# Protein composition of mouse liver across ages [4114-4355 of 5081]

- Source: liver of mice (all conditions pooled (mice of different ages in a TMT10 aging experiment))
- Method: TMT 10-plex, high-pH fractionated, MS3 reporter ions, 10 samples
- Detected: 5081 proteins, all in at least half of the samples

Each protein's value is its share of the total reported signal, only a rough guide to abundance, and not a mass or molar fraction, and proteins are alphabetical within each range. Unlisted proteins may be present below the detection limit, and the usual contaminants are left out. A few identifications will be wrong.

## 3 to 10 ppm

| gene | name |
| --- | --- |
| Aamdc | Mth938 domain-containing protein |
| Aasdhppt | L-aminoadipate-semialdehyde dehydrogenase-phosphopantetheinyl transferase |
| Abcd1 | ATP-binding cassette sub-family D member 1 |
| Adgrl2 | Adhesion G protein-coupled receptor L2 |
| Ago1 | Protein argonaute-1 |
| Alox12 | Polyunsaturated fatty acid lipoxygenase ALOX12 |
| Angel2 | Protein angel homolog 2 |
| Ankrd40 | Ankyrin repeat domain-containing protein 40 |
| Apof | Apolipoprotein F |
| Arhgap29 | Rho GTPase-activating protein 29 |
| Armc8 | Armadillo repeat-containing protein 8 |
| Atp6v1g1 | V-type proton ATPase subunit G 1 |
| Atrx | Transcriptional regulator ATRX |
| Aven | Cell death regulator Aven |
| Banf1 | Barrier-to-autointegration factor |
| Bcl9l | B-cell CLL/lymphoma 9-like protein |
| Bfar | Bifunctional apoptosis regulator |
| Bloc1s2 | Biogenesis of lysosome-related organelles complex 1 subunit 2 |
| Bop1 | Ribosome biogenesis protein BOP1 |
| Bysl | Bystin |
| C1galt1 | Glycoprotein-N-acetylgalactosamine 3-beta-galactosyltransferase 1 |
| C1ra | Complement C1r-A subcomponent |
| Camk2g | Calcium/calmodulin-dependent protein kinase type II subunit gamma |
| Capn7 | Calpain-7 |
| Carm1 | Histone-arginine methyltransferase CARM1 |
| Carnmt1 | Carnosine N-methyltransferase |
| Cc2d1b | Coiled-coil and C2 domain-containing protein 1B |
| Ccdc127 | Coiled-coil domain-containing protein 127 |
| Ccdc86 | Coiled-coil domain-containing protein 86 |
| Ccdc90b | Coiled-coil domain-containing protein 90B, mitochondrial |
| Cda | Cytidine deaminase |
| Cdc34 | Ubiquitin-conjugating enzyme E2 R1 |
| Cdk17 | Cyclin-dependent kinase 17 |
| Cdk9 | Cyclin-dependent kinase 9 |
| Cemip2 | Cell surface hyaluronidase |
| Chmp2b | Charged multivesicular body protein 2b |
| Chtop | Chromatin target of PRMT1 protein |
| Ciao2a | Cytosolic iron-sulfur assembly component 2A |
| Cldn1 | Claudin-1 |
| Cldnd1 | Claudin domain-containing protein 1 |
| Clic5 | Chloride intracellular channel protein 5 |
| Cog1 | Conserved oligomeric Golgi complex subunit 1 |
| Cog5 | Conserved oligomeric Golgi complex subunit 5 |
| Col6a2 | Collagen alpha-2(VI) chain |
| Coq8b | Atypical kinase COQ8B, mitochondrial |
| Cox14 | Cytochrome c oxidase assembly protein COX14 |
| Cpsf7 | Cleavage and polyadenylation specificity factor subunit 7 |
| Ctps1 | CTP synthase 1 |
| Cux1 | Homeobox protein cut-like 1 |
| Cyb5r1 | NADH-cytochrome b5 reductase 1 |
| Cybc1 | Cytochrome b-245 chaperone 1 |
| Cyria | CYFIP-related Rac1 interactor A |
| Dapk1 | Death-associated protein kinase 1 |
| Dbr1 | Lariat debranching enzyme |
| Dcaf1 | DDB1- and CUL4-associated factor 1 |
| Dennd4c | DENN domain-containing protein 4C |
| Dip2b | Disco-interacting protein 2 homolog B |
| Dmac2l | ATP synthase subunit s, mitochondrial |
| Dph1 | 2-(3-amino-3-carboxypropyl)histidine synthase subunit 1 |
| Dph5 | Diphthine methyl ester synthase |
| Dr1 | Protein Dr1 |
| Dsc2 | Desmocollin-2 |
| Dst | Dystonin |
| Elp3 | Elongator complex protein 3 |
| Emilin1 | EMILIN-1 |
| Esam | Endothelial cell-selective adhesion molecule |
| Exosc2 | Exosome complex component RRP4 |
| Fam25a | Protein FAM25A |
| Fkbp9 | Peptidyl-prolyl cis-trans isomerase FKBP9 |
| Fnbp1 | Formin-binding protein 1 |
| Fnbp1l | Formin-binding protein 1-like |
| Fuca1 | Tissue alpha-L-fucosidase |
| Galns | N-acetylgalactosamine-6-sulfatase |
| Gde1 | Glycerophosphodiester phosphodiesterase 1 |
| Gemin5 | Gem-associated protein 5 |
| Git2 | ARF GTPase-activating protein GIT2 |
| Gls | Glutaminase kidney isoform, mitochondrial |
| Gnl1 | Guanine nucleotide-binding protein-like 1 |
| Gpaa1 | GPI-anchor transamidase component GPAA1 |
| Gsta2 | Glutathione S-transferase A2 |
| Gtf2h2 | General transcription factor IIH subunit 2 |
| H2-Eb1 | H-2 class II histocompatibility antigen, I-A beta chain |
| H2-Q7 | H-2 class I histocompatibility antigen, Q7 alpha chain |
| Hdac10 | Polyamine deacetylase HDAC10 |
| Herpud1 | Homocysteine-responsive endoplasmic reticulum-resident ubiquitin-like domain member 1 protein |
| Hgfac | Hepatocyte growth factor activator serine protease |
| Homer1 | Homer protein homolog 1 |
| Il1rap | Interleukin-1 receptor accessory protein |
| Impact | Protein IMPACT |
| Inpp5d | Phosphatidylinositol 3,4,5-trisphosphate 5-phosphatase 1 |
| Inppl1/Inpp5d | Phosphatidylinositol 3,4,5-trisphosphate 5-phosphatase 2 |
| Ints1 | Integrator complex subunit 1 |
| Ints10 | Integrator complex subunit 10 |
| Irak4 | Interleukin-1 receptor-associated kinase 4 |
| Irgq | Immunity-related GTPase family Q protein |
| Itfg1 | T-cell immunomodulatory protein |
| Itga2b | Integrin alpha-IIb |
| Itgam | Integrin alpha-M |
| Ivns1abp | Influenza virus NS1A-binding protein homolog |
| Jmjd6 | Bifunctional arginine demethylase and lysyl-hydroxylase JMJD6 |
| Kdm1a | Lysine-specific histone demethylase 1A |
| Klhdc4 | Kelch domain-containing protein 4 |
| Lmbrd2 | G-protein coupled receptor-associated protein LMBRD2 |
| Lsm14b | Protein LSM14 homolog B |
| Lyrm7 | Complex III assembly factor LYRM7 |
| Map3k2 | Mitogen-activated protein kinase kinase kinase 2 |
| Mbd2 | Methyl-CpG-binding domain protein 2 |
| Mcm3 | DNA replication licensing factor MCM3 |
| Mcmbp | Mini-chromosome maintenance complex-binding protein |
| Mea1 | Male-enhanced antigen 1 |
| Metap1d | Methionine aminopeptidase 1D, mitochondrial |
| Mms19 | MMS19 nucleotide excision repair protein homolog |
| Mphosph10 | U3 small nucleolar ribonucleoprotein protein MPP10 |
| Mre11 | Double-strand break repair protein MRE11 |
| Mrpl14 | Large ribosomal subunit protein uL14m |
| Mrpl17 | Large ribosomal subunit protein bL17m |
| Mrpl42 | Large ribosomal subunit protein mL42 |
| Mrps25 | Small ribosomal subunit protein mS25 |
| Mrto4 | mRNA turnover protein 4 homolog |
| Msh2 | DNA mismatch repair protein Msh2 |
| Msh6 | DNA mismatch repair protein Msh6 |
| mt-Nd2 | NADH-ubiquinone oxidoreductase chain 2 |
| Mto1 | 5-taurinomethyluridine-[tRNA] synthase subunit MTO1, mitochondrial |
| Myom1 | Myomesin-1 |
| Myorg | Myogenesis-regulating glycosidase |
| Nat9 | Alpha/beta-tubulin-N-acetyltransferase 9 |
| Ncdn | Neurochondrin |
| Ncoa5 | Nuclear receptor coactivator 5 |
| Ndst1 | Bifunctional heparan sulfate N-deacetylase/N-sulfotransferase 1 |
| Necap2 | Adaptin ear-binding coat-associated protein 2 |
| Nenf | Neudesin |
| Nifk | MKI67 FHA domain-interacting nucleolar phosphoprotein |
| Noc2l | Nucleolar complex protein 2 homolog |
| Nostrin | Nostrin |
| Npr1 | Atrial natriuretic peptide receptor 1 |
| Nrbp1 | Nuclear receptor-binding protein |
| Nt5e | 5'-nucleotidase |
| Ntpcr | Cancer-related nucleoside-triphosphatase homolog |
| Nudt3 | Diphosphoinositol polyphosphate phosphohydrolase 1 |
| Nup107 | Nuclear pore complex protein Nup107 |
| Oas1a | 2'-5'-oligoadenylate synthase 1A |
| Otud6b | Deubiquitinase OTUD6B |
| Pafah1b2 | Platelet-activating factor acetylhydrolase IB subunit alpha2 |
| Paip2 | Polyadenylate-binding protein-interacting protein 2 |
| Parn | Poly(A)-specific ribonuclease PARN |
| Paxbp1 | PAX3- and PAX7-binding protein 1 |
| Pecam1 | Platelet endothelial cell adhesion molecule |
| Pgm2l1 | Glucose 1,6-bisphosphate synthase |
| Pkn1 | Serine/threonine-protein kinase N1 |
| Plek | Pleckstrin |
| Plekha6 | Pleckstrin homology domain-containing family A member 6 |
| Plod1 | Procollagen-lysine,2-oxoglutarate 5-dioxygenase 1 |
| Plscr1 | Phospholipid scramblase 1 |
| Pltp | Phospholipid transfer protein |
| Plxnb1 | Plexin-B1 |
| Ppcdc | Phosphopantothenoylcysteine decarboxylase |
| Ppm1l | Protein phosphatase 1L |
| Ppp1r2 | Protein phosphatase inhibitor 2 |
| Prpf39 | Pre-mRNA-processing factor 39 |
| Psmg1 | Proteasome assembly chaperone 1 |
| Psmg2 | Proteasome assembly chaperone 2 |
| Ptbp2 | Polypyrimidine tract-binding protein 2 |
| Ptgr1 | Prostaglandin reductase 1 |
| Q6PIU9 | Uncharacterized protein FLJ45252 homolog |
| Q80WR5 | UPF0688 protein C1orf174 homolog |
| Q91WE4 | UPF0729 protein C18orf32 homolog |
| Rabgap1 | Rab GTPase-activating protein 1 |
| Ranbp10 | Ran-binding protein 10 |
| Ranbp3 | Ran-binding protein 3 |
| Rap2b | Ras-related protein Rap-2b |
| Rbm28 | RNA-binding protein 28 |
| Rbm3 | RNA-binding protein 3 |
| Rcor3/Rcor1 | REST corepressor 3 |
| Rgs10 | Regulator of G-protein signaling 10 |
| Ring1/Rnf2 | E3 ubiquitin-protein ligase RING1 |
| Rlim | E3 ubiquitin-protein ligase RLIM |
| Rnase4 | Ribonuclease 4 |
| Rpa3 | Replication protein A 14 kDa subunit |
| Saal1 | Protein SAAL1 |
| Scaf1/Phrf1 | Splicing factor, arginine/serine-rich 19 |
| Sema4g | Semaphorin-4G |
| Sh3bp1 | SH3 domain-binding protein 1 |
| Sh3kbp1 | SH3 domain-containing kinase-binding protein 1 |
| Siae | Sialate O-acetylesterase |
| Siglec1 | Sialoadhesin |
| Skap2 | Src kinase-associated phosphoprotein 2 |
| Slc16a10 | Monocarboxylate transporter 10 |
| Slc22a7 | Solute carrier family 22 member 7 |
| Slc38a10 | Solute carrier family 38 member 10 |
| Slc39a11 | Zinc transporter ZIP11 |
| Slc43a1 | Large neutral amino acids transporter small subunit 3 |
| Smim8 | Small integral membrane protein 8 |
| Smug1 | Single-strand selective monofunctional uracil DNA glycosylase |
| Sncb/Snca | Beta-synuclein |
| Snx18 | Sorting nexin-18 |
| Spag7 | Sperm-associated antigen 7 |
| Stag1 | Cohesin subunit SA-1 |
| Stard4 | StAR-related lipid transfer protein 4 |
| Stx18 | Syntaxin-18 |
| Szrd1 | SUZ RNA-binding domain-containing |
| Tab1 | TGF-beta-activated kinase 1 and MAP3K7-binding protein 1 |
| Tarbp2 | RISC-loading complex subunit TARBP2 |
| Tbc1d5 | TBC1 domain family member 5 |
| Tbce | Tubulin-specific chaperone E |
| TCAIM | T-cell activation inhibitor, mitochondrial |
| Tdp2 | Tyrosyl-DNA phosphodiesterase 2 |
| Thoc7 | THO complex subunit 7 homolog |
| Tiam2 | Rho guanine nucleotide exchange factor TIAM2 |
| Tmem115 | Transmembrane protein 115 |
| Tmem164 | Transmembrane protein 164 |
| Tmem259 | Membralin |
| Tmem260 | Protein O-mannosyl-transferase TMEM260 |
| Tmx4 | Thioredoxin-related transmembrane protein 4 |
| Tom1l1 | TOM1-like protein 1 |
| Topors | E3 ubiquitin-protein ligase Topors |
| Trappc1 | Trafficking protein particle complex subunit 1 |
| Trp53i11 | Tumor protein p53-inducible protein 11 |
| Tsc22d1/Tsc22d3 | TSC22 domain family protein 1 |
| Ttc17 | Tetratricopeptide repeat protein 17 |
| Tut1 | Speckle targeted PIP5K1A-regulated poly(A) polymerase |
| Tymp | Thymidine phosphorylase |
| Ubap1 | Ubiquitin-associated protein 1 |
| Ubr1 | E3 ubiquitin-protein ligase UBR1 |
| Ubr3 | E3 ubiquitin-protein ligase UBR3 |
| Uck1 | Uridine-cytidine kinase 1 |
| Uevld | Ubiquitin-conjugating enzyme E2 variant 3 |
| Upp2 | Uridine phosphorylase 2 |
| Uqcc1 | Ubiquinol-cytochrome c reductase complex assembly factor 1 |
| Usf2 | Upstream stimulatory factor 2 |
| Usp16 | Ubiquitin carboxyl-terminal hydrolase 16 |
| Vps51 | Vacuolar protein sorting-associated protein 51 homolog |
| Vps52 | Vacuolar protein sorting-associated protein 52 homolog |
| Wars2 | Tryptophan--tRNA ligase, mitochondrial |
| Wdr12 | Ribosome biogenesis protein WDR12 |
| Wdr3 | WD repeat-containing protein 3 |
| Wfs1 | Wolframin |
| Xiap | E3 ubiquitin-protein ligase XIAP |
| Zc3h14 | Zinc finger CCCH domain-containing protein 14 |
| Zc3h4 | Zinc finger CCCH domain-containing protein 4 |
| Zcchc8 | Zinc finger CCHC domain-containing protein 8 |
| Zfand2b | AN1-type zinc finger protein 2B |
| Znf207 | BUB3-interacting and GLEBS motif-containing protein ZNF207 |